# Homo sapiens TBRG1, Transforming growth factor beta regulator 1 [Q3YBR2]

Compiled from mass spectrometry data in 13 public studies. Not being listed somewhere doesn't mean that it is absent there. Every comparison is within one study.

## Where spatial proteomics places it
  nucleus | NCI-H727 cells, HEK293 cells
  high-density nucleosol, including ribosome | HCC827 cells
  nucleus, including speckles | NCI-H322 cells

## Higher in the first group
  human A375 melanoma cells | vemurafenib (24 h) vs untreated | 1.6× (n=3)
  human HMC3 microglial cells | narciclasine (24 h) vs DMSO | 2× (n=3)

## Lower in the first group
  primary B cells isolated from human peripheral blood and cultured | EBV infection (4 days) vs uninfected | 1.4× (n=3)
  primary B cells isolated from human peripheral blood and cultured | EBV infection (7 days) vs uninfected | 1.8× (n=3)
  primary B cells isolated from human peripheral blood and cultured | EBV infection (14 days) vs uninfected | 2.2× (n=3)
  primary B cells isolated from human peripheral blood and cultured | EBV infection (28 days) vs uninfected | 2× (n=3)
  human iPSC-derived endothelial cells vs human induced pluripotent stem cells | iPSC-derived endothelial cells (day 21) vs undifferentiated iPSCs | 3.5× (n=3)

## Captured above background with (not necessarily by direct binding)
  RNA pull-downs from nuclear extract of human cultured cells | unmodified AMANZI A RNA pull-down vs sense control RNA pull-down | 2.2× (n=3)
  RNA pull-downs from nuclear extract of human cultured cells | AMANZI G RNA pull-down vs sense control RNA pull-down | 2× (n=3)
  anti-IgG, anti-CXXC1 and anti-SETD1 immunoprecipitations from human multiple myeloma cells | CXXC1 pull-down vs IgG control | quantified only in CXXC1 IP (n=4)

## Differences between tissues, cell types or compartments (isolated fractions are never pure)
  Homo sapiens CD4+ T cells | nucleus vs cytosol, resting cells | 5.4× higher (n=3)

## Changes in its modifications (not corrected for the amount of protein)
  S10 phosphorylation (Q3YBR2): human cardiac myocytes (HCM) in culture | 10% serum (10 min) vs untreated | 1.5× lower (n=4)
  S10 phosphorylation (Q3YBR2): human Jurkat T cells | activation for 18 h vs unstimulated | 1.5× lower (n=3)
  S10 phosphorylation (Q3YBR2): human OVCAR5 ovarian cancer cells | cisplatin for 24 h vs untreated, V5 control cells | quantified only in V5 untreated (n=4)